pds – Phytoene dehydrogenase, Triticum aestivum

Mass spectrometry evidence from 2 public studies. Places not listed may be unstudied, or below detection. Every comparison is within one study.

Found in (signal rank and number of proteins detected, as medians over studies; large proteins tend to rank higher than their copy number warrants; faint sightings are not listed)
* leaf | no. 450 of 4100 (1 study)

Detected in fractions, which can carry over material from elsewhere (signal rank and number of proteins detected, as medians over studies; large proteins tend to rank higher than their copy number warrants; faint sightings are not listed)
* leaf, chloroplasts | no. 130 of 550 (1 study)

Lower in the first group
* leaves of hydroponically grown wheat seedlings (cultivar Leningradskaya 6); drought (20% PEG-6000, 8 days) vs control: 1.4-fold (n=3)